## Citrobacter rodentium glyA, Serine hydroxymethyltransferase [D2TU04]

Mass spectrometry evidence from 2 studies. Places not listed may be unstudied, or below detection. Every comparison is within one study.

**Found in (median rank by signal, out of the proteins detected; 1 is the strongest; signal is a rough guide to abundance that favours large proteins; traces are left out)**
colon epithelium (Mus musculus with Citrobacter rodentium) — no. 3200 of 6300 (1 study)

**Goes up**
wild-type C. rodentium-attached cells (6 dpi) vs uninfected [EpCAM+ colonic epithelial cells sorted from distal colon of C57BL/6 mice]: 38-fold (n=3)
CRM12 C. rodentium-attached cells (6 dpi) vs uninfected [EpCAM+ colonic epithelial cells sorted from distal colon of C57BL/6 mice]: 11-fold (n=3)
C. rodentium-attached vs non-attached cells, wild-type infection at 6 dpi [EpCAM+ colonic epithelial cells sorted from distal colon of C57BL/6 mice]: 13-fold (n=3)
C. rodentium-attached vs non-attached cells, CRM12 infection at 6 dpi [EpCAM+ colonic epithelial cells sorted from distal colon of C57BL/6 mice]: 5-fold (n=3)